Cisd1 CDGSH iron-sulfur domain-containing protein 1 in Mus musculus (entries 1 to 236 of 472)

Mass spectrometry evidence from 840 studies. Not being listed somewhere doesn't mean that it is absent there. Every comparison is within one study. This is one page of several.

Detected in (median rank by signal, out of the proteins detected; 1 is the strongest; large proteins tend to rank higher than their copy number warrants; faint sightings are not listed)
• oocytes and preimplantation embryos	#55 of 2600 (1 study)
• sperm	#150 of 4200 (3 studies, 110 to 740)
• left atrium	#190 of 5300 (2 studies, 130 to 250)
• liver-recruited macrophages	#180 of 4600 (1 study)
• right atrium	#210 of 5500 (2 studies, 160 to 270)
• right ventricle	#200 of 4800 (4 studies, 180 to 220)
• left ventricle	#210 of 4700 (6 studies, 150 to 420)
• muscle-tendon junction	#190 of 3400 (1 study)
• brainstem	#250 of 5000 (2 studies, 190 to 310)
• ventral tegmental area	#210 of 3200 (1 study)
• adipose tissue	#300 of 6500 (1 study)
• extensor digitorum longus muscle	#220 of 3400 (2 studies, 210 to 220)
• hepatoma cells	#360 of 8600 (1 study)
• Neuro-2a cells	#290 of 5200 (4 studies, 190 to 380)
• corpus callosum	#280 of 5100 (2 studies, 220 to 350)
• quadriceps muscle	#230 of 3100 (3 studies, 120 to 380)
• kidney	#280 of 4600 (29 studies, middle half 220 to 440)
• heart infarct border zone	#220 of 2900 (1 study)
• kidney tubules	#320 of 6100 (2 studies, 280 to 360)
• skeletal muscle fibers	#170 of 1500 (3 studies, 160 to 190)
• brain endothelial cells	#300 of 4300 (5 studies, 260 to 530)
• brown adipose tissue	#280 of 3800 (12 studies, middle half 240 to 350)
• soleus muscle	#240 of 2700 (9 studies, middle half 210 to 270)
• heart	#270 of 3400 (37 studies, middle half 230 to 390)
• neural retina	#370 of 6200 (2 studies, 350 to 400)
• frontal cortex	#310 of 4200 (3 studies, 300 to 500)
• spinal cord	#280 of 3300 (5 studies, 170 to 460)
• skeletal muscle	#270 of 3200 (17 studies, middle half 210 to 600)
• gastrocnemius muscle	#250 of 2700 (7 studies, 160 to 460)
• dentate gyrus granule cell layer	#300 of 3700 (1 study)
• retina	#280 of 3100 (15 studies, middle half 230 to 520)
• cerebellum	#300 of 3500 (12 studies, middle half 270 to 430)
• olfactory bulb	#310 of 3600 (3 studies, 260 to 480)
• Purkinje cells	#270 of 2600 (1 study)
• mixed forebrain culture	#310 of 3300 (1 study)
• hypothalamus	#340 of 3900 (9 studies, middle half 250 to 400)
• striatum	#380 of 4700 (11 studies, middle half 280 to 560)
• cone photoreceptors	#190 of 1100 (1 study)
• 2-cell embryo	#240 of 1800 (2 studies, 230 to 260)
• heart left ventricle	#290 of 2500 (8 studies, middle half 220 to 630)
• 1-cell embryo	#260 of 2000 (2 studies, 250 to 270)
• dorsal root ganglion	#530 of 7900 (3 studies, 510 to 1100)
• hepatocytes	#380 of 3900 (5 studies, 160 to 440)
• metaphase II oocytes	#240 of 1600 (1 study)
• primary hepatocytes	#420 of 4900 (2 studies, 370 to 480)
• pancreatic cancer organoids	#440 of 5100 (1 study)
• intestinal epithelial cells	#530 of 7300 (1 study)
• cerebral cortex	#420 of 4400 (16 studies, middle half 260 to 660)
• superior mesenteric artery	#310 of 2400 (1 study)
• hippocampus	#400 of 4100 (47 studies, middle half 300 to 600)
• tibialis anterior muscle	#280 of 1900 (4 studies, 150 to 460)
• kidney (Mus musculus with Mouse kidney parvovirus)	#290 of 2100 (1 study)
• round spermatids	#510 of 6100 (2 studies, 480 to 530)
• medial forebrain bundle	#250 of 1500 (1 study)
• cortex	#330 of 2500 (5 studies, 240 to 780)
• hippocampal CA pyramidal cell layer	#410 of 3800 (1 study)
• morula	#340 of 2400 (4 studies, 240 to 1100)
• ventral mesencephalon	#260 of 1500 (1 study)
• gonadal adipose tissue	#550 of 6400 (1 study)
• pancreatic islets	#520 of 5500 (7 studies, 150 to 720)
• prostate	#390 of 3100 (2 studies, 330 to 450)
• 4-cell embryo	#300 of 1700 (4 studies, 230 to 1000)
• forebrain excitatory neurons	#490 of 4700 (1 study)
• caudate putamen	#280 of 1500 (1 study)
• hematopoietic progenitor cells	#600 of 6600 (1 study)
• gastric epithelial cells	#490 of 4400 (1 study)
• brain	#500 of 4700 (44 studies, middle half 270 to 770)
• cultured hippocampal neurons	#490 of 4400 (1 study)
• kidney cortex	#310 of 1700 (2 studies, 280 to 330)
• thalamus	#540 of 5200 (2 studies, 270 to 820)
• liver	#520 of 4500 (95 studies, middle half 410 to 770)
• 8-cell embryo	#340 of 1900 (4 studies, 220 to 1200)
• cardiomyocytes	#320 of 1600 (4 studies, 270 to 360)
• prefrontal cortex	#600 of 5600 (4 studies, 290 to 1100)
• pancreatic cancer cells	#690 of 7100 (1 study)
• glomerulus	#590 of 5100 (4 studies, 410 to 1300)
• motor cortex	#380 of 2100 (1 study)
• gonadal white adipocytes	#740 of 7600 (1 study)
• small intestine epithelium	#580 of 4200 (2 studies, 500 to 660)
• peritoneal macrophages	#740 of 6800 (1 study)
• flexor digitorum brevis muscle	#370 of 1700 (1 study)
• spinal cord stem cell cultures	#640 of 4900 (1 study)
• cortical neurons	#640 of 4900 (9 studies, middle half 450 to 920)
• colon epithelial cells	#640 of 4700 (5 studies, 420 to 2500)
• MIN6 cells	#700 of 5600 (2 studies, 240 to 1200)
• 3T3-L1 adipocytes	#440 of 2200 (1 study)
• primary neurons	#910 of 9200 (1 study)
• stomach	#830 of 7700 (3 studies, 690 to 1500)
• medial prefrontal cortex	#470 of 2400 (1 study)
• MII oocytes	#590 of 3800 (4 studies, 380 to 1100)
• diaphragm	#760 of 6100 (1 study)
• astrocytes	#820 of 6800 (2 studies, 220 to 1400)
• GT1-7 cells	#610 of 3700 (1 study)
• cerebral microvessels	#480 of 2300 (1 study)
• pluripotent stem cells	#850 of 7000 (1 study)
• dentate gyrus	#630 of 3800 (2 studies, 480 to 780)
• nucleus accumbens	#420 of 1700 (4 studies, 220 to 1100)
• C2C12 myotubes	#630 of 3700 (4 studies, 600 to 1100)
• thoracic aorta	#930 of 7900 (1 study)
• pancreas	#880 of 7000 (3 studies, 690 to 1600)
• gonadal white adipose tissue	#350 of 1000 (1 study)
• spermatocytes	#900 of 7000 (1 study)
• thymus	#960 of 7800 (3 studies, 930 to 1400)
• cultured microglia	#910 of 7000 (1 study)
• Hepa 1-6 cells	#860 of 6100 (2 studies, 440 to 1300)
• muscle	#650 of 3500 (2 studies, 400 to 910)
• suprachiasmatic nucleus	#430 of 1500 (1 study)
• rectus femoris muscle	#570 of 2700 (1 study)
• splenic red pulp macrophages	#900 of 6400 (1 study)
• triceps brachii muscle	#500 of 2000 (1 study)
• aorta	#720 of 4000 (4 studies, 610 to 1100)
• testis	#830 of 5200 (9 studies, middle half 700 to 1300)
• proximal colon	#900 of 5900 (1 study)
• hippocampal neurons	#990 of 7300 (2 studies, 760 to 1200)
• pre-B cells	#640 of 3000 (2 studies, 550 to 740)
• NCU10K cells	#710 of 3600 (1 study)
• heart endothelial cells	#340 of 820 (1 study)
• trachea	#430 of 1300 (1 study)
• germinal vesicle oocytes	#740 of 3800 (2 studies, 340 to 1100)
• late 2-cell embryo	#880 of 5200 (2 studies, 870 to 900)
• primary myoblasts	#880 of 5000 (2 studies, 470 to 1300)
• alveolar macrophages	#790 of 4000 (1 study)
• BV-2 cells	#980 of 6000 (5 studies, 410 to 1400)
• γδT17 cells	#980 of 6100 (1 study)
• blastocyst	#820 of 4200 (5 studies, 340 to 2100)
• cortico-hippocampal neurons	#790 of 3800 (1 study)
• sciatic nerve	#1000 of 6400 (5 studies, 620 to 1700)
• subcutaneous white adipose tissue	#1000 of 6100 (3 studies, 570 to 1500)
• Hoxb8-derived macrophages	#930 of 5100 (2 studies, 860 to 1000)
• intestine	#1000 of 6000 (4 studies, 490 to 2800)
• epididymal white adipose tissue	#900 of 4800 (5 studies, 730 to 1500)
• marginal zone B cells	#910 of 4900 (1 study)
• splenic marginal zone B cells	#920 of 4900 (1 study)
• distal colon	#1000 of 6000 (1 study)
• jejunum	#980 of 5400 (3 studies, 770 to 3200)
• cecum	#870 of 4200 (1 study)
• bone marrow inflammatory monocytes	#1100 of 6700 (1 study)
• colon epithelium (Mus musculus with Citrobacter rodentium)	#1100 of 6300 (1 study)
• late 1-cell embryo	#1000 of 5200 (2 studies, 920 to 1100)
• ear dermis	#640 of 2000 (1 study)
• oocytes	#660 of 2000 (5 studies, 67 to 870)
• cortical cultures	#950 of 4200 (1 study)
• spermatogonia	#1100 of 5900 (2 studies)
• lung tumor	#1100 of 5000 (2 studies, 820 to 1300)
• granulosa cells	#850 of 3200 (1 study)
• cortical cultures (Mus musculus with Human alphaherpesvirus 1)	#970 of 4100 (1 study)
• circle of Willis	#960 of 4000 (1 study)
• tendon	#830 of 3000 (2 studies, 120 to 1500)
• CD8+ T cells	#1300 of 6600 (13 studies, middle half 1000 to 2000)
• T cells	#1200 of 6100 (3 studies, 810 to 2700)
• alveolar type 2 cells	#960 of 3700 (1 study)
• RAW264.7 cells	#1100 of 5300 (3 studies, 1100 to 1700)
• embryonic cerebral cortex	#1200 of 6200 (2 studies)
• back skin dermis	#700 of 1900 (1 study)
• macrophages	#1200 of 5500 (2 studies, 550 to 1800)
• lung adenocarcinoma cells	#1200 of 5500 (1 study)
• forepaw	#700 of 1800 (1 study)
• subcutaneous adipose tissue	#1300 of 6200 (2 studies, 620 to 2000)
• abscess interface (Mus musculus with Staphylococcus aureus)	#800 of 2200 (1 study)
• large intestine	#1500 of 7300 (1 study)
• small intestine	#1400 of 6000 (2 studies, 1000 to 1700)
• cortical GFP-negative cells	#1100 of 3900 (2 studies, 720 to 1500)
• colon	#1100 of 3400 (11 studies, middle half 800 to 1200)
• cecal submucosal edema	#830 of 2100 (1 study)
• B16 cells	#1400 of 5600 (1 study)
• microglia	#1400 of 5600 (10 studies, middle half 1000 to 1800)
• embryo	#1400 of 5400 (2 studies, 740 to 2000)
• kidney abscess (Mus musculus with Staphylococcus aureus)	#840 of 2100 (1 study)
• hippocampal graft (Homo sapiens with Mus musculus)	#1600 of 7600 (1 study)
• Y1 cells	#1100 of 3400 (1 study)
• blood progenitor cells	#1700 of 8300 (1 study)
• CD4+ T cells	#1600 of 7100 (7 studies, 1300 to 3000)
• EpH4 cells	#800 of 1800 (1 study)
• spleen	#1500 of 6600 (11 studies, middle half 1300 to 1900)
• ileum	#1200 of 3800 (2 studies, 940 to 1400)
• small cell lung cancer cells	#1500 of 5700 (1 study)
• kidney glomerulus	#1800 of 8800 (1 study)
• lung	#1400 of 5000 (21 studies, middle half 770 to 2300)
• hippocampal slice culture	#820 of 1800 (1 study)
• osteoclasts	#1100 of 3400 (1 study)
• immortalized bone marrow-derived macrophages	#1300 of 4400 (5 studies, 430 to 2700)
• gastruloids	#1400 of 5000 (1 study)
• IMG microglial cells	#1700 of 7700 (2 studies, 1500 to 2000)
• ovary	#1600 of 6900 (2 studies, 1600 to 1700)
• spleen B cells	#1500 of 5900 (2 studies, 1300 to 1700)
• cortical projection neurons	#750 of 1400 (1 study)
• skeletal muscle endothelial cells	#560 of 810 (1 study)
• cytotoxic T cells	#1600 of 6600 (5 studies, 1600 to 2200)
• urine	#890 of 2000 (1 study)
• embryonic fibroblasts	#1500 of 5300 (24 studies, middle half 1100 to 1800)
• MPC3 cells	#1000 of 2500 (1 study)
• bone marrow pro/pre-B cells	#1300 of 4200 (1 study)
• aortic root	#1000 of 2400 (1 study)
• visceral adipose tissue	#1600 of 6300 (2 studies, 640 to 2600)
• glomeruli	#2000 of 9700 (1 study)
• renal proximal tubule cells	#930 of 2000 (1 study)
• posterior presomitic mesoderm	#1800 of 7400 (1 study)
• somites	#1800 of 7500 (1 study)
• rod photoreceptors	#680 of 1100 (1 study)
• activated T cells	#990 of 2300 (1 study)
• reticulocytes	#930 of 2000 (1 study)
• embryonic stem cells	#1500 of 5000 (25 studies, middle half 1200 to 1700)
• lung endothelial cells	#630 of 900 (1 study)
• preMegE bone marrow progenitors	#1400 of 4200 (1 study)
• submandibular gland	#1300 of 3900 (1 study)
• colonic mucus	#830 of 1500 (1 study)
• head	#1600 of 5800 (1 study)
• anterior presomitic mesoderm	#1900 of 7500 (1 study)
• type II pneumocytes	#880 of 1600 (1 study)
• intestinal organoids	#1500 of 4600 (3 studies, 1100 to 1900)
• fibroblasts	#1800 of 6400 (2 studies, 1200 to 2400)
• colon enterocytes	#850 of 1500 (1 study)
• peritoneal exudate cells	#1500 of 4700 (1 study)
• preCFU-E bone marrow progenitors	#1500 of 4400 (1 study)
• paw skin	#1900 of 6900 (2 studies, 1700 to 2100)
• reprogrammed hepatocytes	#1400 of 3800 (1 study)
• bone marrow	#1500 of 4400 (4 studies, 960 to 1900)
• bEnd.3 cells	#1700 of 5300 (2 studies, 1200 to 2100)
• calvaria	#1600 of 4600 (1 study)
• lens	#1300 of 3100 (2 studies, 900 to 1700)
• NIH-3T3 cells	#1700 of 5300 (6 studies, 1300 to 2600)
• CLU177 cells	#1500 of 4100 (1 study)
• colon absorptive progenitor cells	#960 of 1600 (1 study)
• Ba/F3 cells	#1700 of 5300 (2 studies, 1600 to 1900)
• retinal progenitor cells	#1600 of 4700 (1 study)
• C2C12 cells	#1900 of 6100 (2 studies, 820 to 3000)
• RAW264.7 cells (Mus musculus with Streptococcus suis)	#1300 of 2800 (1 study)
• TtT/GF cells	#1100 of 2000 (1 study)
• peritoneal mast cells	#1700 of 4700 (1 study)
• MutuDC cells	#2000 of 6400 (1 study)
• pulmonary artery smooth muscle cells	#1200 of 2200 (1 study)
• preosteoclasts	#1900 of 5600 (1 study)
• KPK cells	#1500 of 3700 (1 study)
• colon (Mus musculus with Citrobacter rodentium)	#1800 of 4700 (1 study)
• pelvis	#2000 of 6100 (1 study)
• calvarial osteoblasts	#1800 of 4800 (1 study)